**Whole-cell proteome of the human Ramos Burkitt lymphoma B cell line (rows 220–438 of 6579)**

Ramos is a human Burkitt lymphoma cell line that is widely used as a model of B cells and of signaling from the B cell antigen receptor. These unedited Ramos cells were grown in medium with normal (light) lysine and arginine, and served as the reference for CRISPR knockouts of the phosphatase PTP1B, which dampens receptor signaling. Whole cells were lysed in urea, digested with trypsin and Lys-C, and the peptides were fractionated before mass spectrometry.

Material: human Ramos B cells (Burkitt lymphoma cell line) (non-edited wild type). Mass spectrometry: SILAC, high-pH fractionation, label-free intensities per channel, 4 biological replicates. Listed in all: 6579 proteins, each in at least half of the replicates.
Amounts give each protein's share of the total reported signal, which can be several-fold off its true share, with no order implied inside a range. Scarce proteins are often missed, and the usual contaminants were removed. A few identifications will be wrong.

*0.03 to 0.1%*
symbol,protein name
ABCE1,ATP-binding cassette sub-family E member 1
ABRACL,Costars family protein ABRACL
ACADM,"Medium-chain specific acyl-CoA dehydrogenase, mitochondrial"
ACAT2,"Acetyl-CoA acetyltransferase, cytosolic"
ACTR2,Actin-related protein 2
ACTR3,Actin-related protein 3
AHSA1,Activator of 90 kDa heat shock protein ATPase homolog 1
AK2,"Adenylate kinase 2, mitochondrial"
ANP32B,Acidic leucine-rich nuclear phosphoprotein 32 family member B
ANXA2/ANXA2P2,Annexin A2
ARCN1,Coatomer subunit delta
ARHGDIA,Rho GDP-dissociation inhibitor 1
ARPC2,Actin-related protein 2/3 complex subunit 2
ATP2A2,Sarcoplasmic/endoplasmic reticulum calcium ATPase 2
ATP5F1C,"ATP synthase F(1) complex subunit gamma, mitochondrial"
ATP5PO,"ATP synthase peripheral stalk subunit OSCP, mitochondrial"
BTF3,Transcription factor BTF3
C1QBP,"Complement component 1 Q subcomponent-binding protein, mitochondrial"
CACYBP,Calcyclin-binding protein
CAP1,Adenylyl cyclase-associated protein 1
CAPZA1,F-actin-capping protein subunit alpha-1
CHD4,Chromodomain-helicase-DNA-binding protein 4
CKAP5,Cytoskeleton-associated protein 5
CLIC1,Chloride intracellular channel protein 1
CNDP2,Cytosolic non-specific dipeptidase
COPB2,Coatomer subunit beta'
COPG1,Coatomer subunit gamma-1
CSDE1,Cold shock domain-containing protein E1
DBI,Acyl-CoA-binding protein
DDB1,DNA damage-binding protein 1
DDOST,Dolichyl-diphosphooligosaccharide--protein glycosyltransferase 48 kDa subunit
DDX1,ATP-dependent RNA helicase DDX1
DDX17,Probable ATP-dependent RNA helicase DDX17
DLD,"Dihydrolipoyl dehydrogenase, mitochondrial"
EEF1B2,Elongation factor 1-beta
EFTUD2,116 kDa U5 small nuclear ribonucleoprotein component
EHD1,EH domain-containing protein 1
EIF2S1,Eukaryotic translation initiation factor 2 subunit 1
EIF2S3/EIF2S3B,Eukaryotic translation initiation factor 2 subunit 3
EIF3B,Eukaryotic translation initiation factor 3 subunit B
EIF3C/EIF3CL,Eukaryotic translation initiation factor 3 subunit C
EIF3F,Eukaryotic translation initiation factor 3 subunit F
EIF3I,Eukaryotic translation initiation factor 3 subunit I
EIF3L,Eukaryotic translation initiation factor 3 subunit L
EIF3M,Eukaryotic translation initiation factor 3 subunit M
EIF4A3,Eukaryotic initiation factor 4A-III
EIF4H,Eukaryotic translation initiation factor 4H
EIF5B,Eukaryotic translation initiation factor 5B
ELAVL1,ELAV-like protein 1
ETF1,Eukaryotic peptide chain release factor subunit 1
FARSB,Phenylalanine--tRNA ligase beta subunit
FBL,rRNA 2'-O-methyltransferase fibrillarin
FEN1,Flap endonuclease 1
FERMT3,Fermitin family homolog 3
FKBP4,Peptidyl-prolyl cis-trans isomerase FKBP4
FUBP1,Far upstream element-binding protein 1
G3BP1,Ras GTPase-activating protein-binding protein 1
GLUD1/GLUD2,"Glutamate dehydrogenase 1, mitochondrial"
GMPS,GMP synthase [glutamine-hydrolyzing]
GSPT1,Eukaryotic peptide chain release factor GTP-binding subunit ERF3A
H2AZ2/H2AZ1,Histone H2A.V
H2BC26,Histone H2B type 3-B
HADHA,"Trifunctional enzyme subunit alpha, mitochondrial"
HMGB2,High mobility group protein B2
HNRNPAB,Heterogeneous nuclear ribonucleoprotein A/B
HNRNPF,Heterogeneous nuclear ribonucleoprotein F
HSD17B10,3-hydroxyacyl-CoA dehydrogenase type-2
IFI16,Gamma-interferon-inducible protein 16
IGF2BP1,Insulin-like growth factor 2 mRNA-binding protein 1
ILF2,Interleukin enhancer-binding factor 2
IMMT,MICOS complex subunit MIC60
IMPDH2,Inosine-5'-monophosphate dehydrogenase 2
IPO7,Importin-7
KARS1,Lysine--tRNA ligase
KHDRBS1,"KH domain-containing, RNA-binding, signal transduction-associated protein 1"
KHSRP,Far upstream element-binding protein 2
LAP3,Cytosol aminopeptidase
LONP1,"Lon protease homolog, mitochondrial"
LRRC59,Leucine-rich repeat-containing protein 59
LTA4H,Leukotriene A-4 hydrolase
MAP4,Microtubule-associated protein 4
MARS1,"Methionine--tRNA ligase, cytoplasmic"
MAT2A,S-adenosylmethionine synthase isoform type-2
MCM2,DNA replication licensing factor MCM2
ME2,"NAD-dependent malic enzyme, mitochondrial"
MSN,Moesin
MYL6,Myosin light polypeptide 6
MZB1,Marginal zone B- and B1-cell-specific protein
NAA15,"N-alpha-acetyltransferase 15, NatA auxiliary subunit"
NACA,Nascent polypeptide-associated complex subunit alpha
NAMPT,Nicotinamide phosphoribosyltransferase
NARS1,"Asparagine--tRNA ligase, cytoplasmic"
NASP,Nuclear autoantigenic sperm protein
NCAPD2,Condensin complex subunit 1
NOP56,Nucleolar protein 56
NOP58,Nucleolar protein 58
NPEPPS,Puromycin-sensitive aminopeptidase
NUMA1,Nuclear mitotic apparatus protein 1
OLA1,Obg-like ATPase 1
PAK2,Serine/threonine-protein kinase PAK 2
PARK7,Parkinson disease protein 7
PCK2,"Phosphoenolpyruvate carboxykinase [GTP], mitochondrial"
PDCD11,Protein RRP5 homolog
PDCD6IP,Programmed cell death 6-interacting protein
PEBP1,Phosphatidylethanolamine-binding protein 1
PFAS,Phosphoribosylformylglycinamidine synthase
PFKM,"ATP-dependent 6-phosphofructokinase, muscle type"
PGD,"6-phosphogluconate dehydrogenase, decarboxylating"
PLCG2,"1-phosphatidylinositol 4,5-bisphosphate phosphodiesterase gamma-2"
PLIN3,Perilipin-3
PNP,Purine nucleoside phosphorylase
PPP1CB,Serine/threonine-protein phosphatase PP1-beta catalytic subunit
PPP2R1A,Serine/threonine-protein phosphatase 2A 65 kDa regulatory subunit A alpha isoform
PRDX2,Peroxiredoxin-2
PRDX3,"Thioredoxin-dependent peroxide reductase, mitochondrial"
PRDX5,"Peroxiredoxin-5, mitochondrial"
PRDX6,Peroxiredoxin-6
PRMT1,Protein arginine N-methyltransferase 1
PRPF19,Pre-mRNA-processing factor 19
PRPF8,Pre-mRNA-processing-splicing factor 8
PSMA1,Proteasome subunit alpha type-1
PSMA2,Proteasome subunit alpha type-2
PSMA3,Proteasome subunit alpha type-3
PSMA4,Proteasome subunit alpha type-4
PSMA6,Proteasome subunit alpha type-6
PSMA7,Proteasome subunit alpha type-7
PSMB1,Proteasome subunit beta type-1
PSMB3,Proteasome subunit beta type-3
PSMC1,26S proteasome regulatory subunit 4
PSMC2,26S proteasome regulatory subunit 7
PSMC3,26S proteasome regulatory subunit 6A
PSMC4,26S proteasome regulatory subunit 6B
PSMC5,26S proteasome regulatory subunit 8
PSMC6,26S proteasome regulatory subunit 10B
PSMD1,26S proteasome non-ATPase regulatory subunit 1
PSMD13,26S proteasome non-ATPase regulatory subunit 13
PSMD3,26S proteasome non-ATPase regulatory subunit 3
PSME2,Proteasome activator complex subunit 2
PSME3,Proteasome activator complex subunit 3
RAB11B/RAB11A,Ras-related protein Rab-11B
RAB1A,Ras-related protein Rab-1A
RALY,RNA-binding protein Raly
RANBP1,Ran-specific GTPase-activating protein
RANBP2,E3 SUMO-protein ligase RanBP2
RAP1A,Ras-related protein Rap-1A
RARS1,"Arginine--tRNA ligase, cytoplasmic"
RBMX,"RNA-binding motif protein, X chromosome"
RCC2,Protein RCC2
RPL10/RPL10L,Large ribosomal subunit protein uL16
RPL11,Large ribosomal subunit protein uL5
RPL13,Large ribosomal subunit protein eL13
RPL13A,Large ribosomal subunit protein uL13
RPL14,Large ribosomal subunit protein eL14
RPL15,Large ribosomal subunit protein eL15
RPL17,Large ribosomal subunit protein uL22
RPL18,Large ribosomal subunit protein eL18
RPL21,Large ribosomal subunit protein eL21
RPL23,Large ribosomal subunit protein uL14
RPL23A,Large ribosomal subunit protein uL23
RPL27,Large ribosomal subunit protein eL27
RPL27A,Large ribosomal subunit protein uL15
RPL30,Large ribosomal subunit protein eL30
RPL31,Large ribosomal subunit protein eL31
RPL8,Large ribosomal subunit protein uL2
RPN2,Dolichyl-diphosphooligosaccharide--protein glycosyltransferase subunit 2
RPS10,Small ribosomal subunit protein eS10
RPS11,Small ribosomal subunit protein uS17
RPS17,Small ribosomal subunit protein eS17
RPS19,Small ribosomal subunit protein eS19
RPS20,Small ribosomal subunit protein uS10
RPS21,Small ribosomal subunit protein eS21
RPS23,Small ribosomal subunit protein uS12
RPS24,Small ribosomal subunit protein eS24
RPS25,Small ribosomal subunit protein eS25
RPS28,Small ribosomal subunit protein eS28
RPS5,Small ribosomal subunit protein uS7
RPS6,Small ribosomal subunit protein eS6
RTCB,RNA-splicing ligase RtcB homolog
RUVBL2,RuvB-like 2
SARS1,"Serine--tRNA ligase, cytoplasmic"
SF3A1,Splicing factor 3A subunit 1
SF3B2,Splicing factor 3B subunit 2
SF3B3,Splicing factor 3B subunit 3
SMARCA5,SWI/SNF-related matrix-associated actin-dependent regulator of chromatin subfamily A member 5
SMC2,Structural maintenance of chromosomes protein 2
SMC4,Structural maintenance of chromosomes protein 4
SNRPD2,Small nuclear ribonucleoprotein Sm D2
SOD1,Superoxide dismutase [Cu-Zn]
SRSF1,Serine/arginine-rich splicing factor 1
SRSF3,Serine/arginine-rich splicing factor 3
SSBP1,"Single-stranded DNA-binding protein, mitochondrial"
SSRP1,FACT complex subunit SSRP1
STMN1,Stathmin
STRAP,Serine-threonine kinase receptor-associated protein
SUGT1,Protein SGT1 homolog
SUPT16H,FACT complex subunit SPT16
TAGLN2,Transgelin-2
TALDO1,Transaldolase
TMPO,"Lamina-associated polypeptide 2, isoform alpha"
TNPO1,Transportin-1
TPM3,Tropomyosin alpha-3 chain
TPP2,Tripeptidyl-peptidase 2
TPR,Nucleoprotein TPR
TPT1,Translationally-controlled tumor protein
TRAP1,"Heat shock protein 75 kDa, mitochondrial"
TRIM28,Transcription intermediary factor 1-beta
TUBB3,Tubulin beta-3 chain
TXN,Thioredoxin
UGGT1,UDP-glucose:glycoprotein glucosyltransferase 1
UGP2,UTP--glucose-1-phosphate uridylyltransferase
UQCRC1,"Cytochrome b-c1 complex subunit 1, mitochondrial"
UQCRC2,"Cytochrome b-c1 complex subunit 2, mitochondrial"
USP14,Ubiquitin carboxyl-terminal hydrolase 14
VARS1,Valine--tRNA ligase
VDAC2,Non-selective voltage-gated ion channel VDAC2
WDR1,WD repeat-containing protein 1
YBX1,Y-box-binding protein 1
YWHAB,14-3-3 protein beta/alpha
YWHAQ,14-3-3 protein theta